SPT8 – SAGA complex subunit SPT8, Saccharomyces cerevisiae

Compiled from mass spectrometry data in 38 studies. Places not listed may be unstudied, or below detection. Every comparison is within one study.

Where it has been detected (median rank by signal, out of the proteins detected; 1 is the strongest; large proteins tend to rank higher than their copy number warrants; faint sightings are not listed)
  cultured cells | rank 2000 of 3800 (34 studies, middle half 1600 to 2200)

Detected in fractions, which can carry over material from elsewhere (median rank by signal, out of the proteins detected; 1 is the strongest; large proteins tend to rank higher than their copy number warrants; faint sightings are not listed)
  cultured cells, chromatin | rank 920 of 4600 (1 study)

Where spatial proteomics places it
  nucleus | yeast cells

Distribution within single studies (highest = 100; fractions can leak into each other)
  fractions of cultured cells: whole 100, crude membranes 72, ER membranes, Rtn1 immunoisolation 43, carbonate-washed membranes 34

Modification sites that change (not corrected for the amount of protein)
  S108 phosphorylation (P38915): nitrogen starvation vs exponential growth, wild type, in Saccharomyces cerevisiae wild-type cells grown in synthetic dextrose complete medium: 1.6-fold higher (n=6)
  S451 phosphorylation (P38915): nitrogen starvation vs exponential growth, wild type, in Saccharomyces cerevisiae wild-type cells grown in synthetic dextrose complete medium: 3.5-fold lower (n=6)
  T85 phosphorylation (P38915): nitrogen starvation vs exponential growth, wild type, in Saccharomyces cerevisiae wild-type cells grown in synthetic dextrose complete medium: 1.6-fold higher (n=6)
  T87 phosphorylation (P38915): starvation vs exponential growth, in Saccharomyces cerevisiae BY4741 cells: 5.1-fold higher (n=2)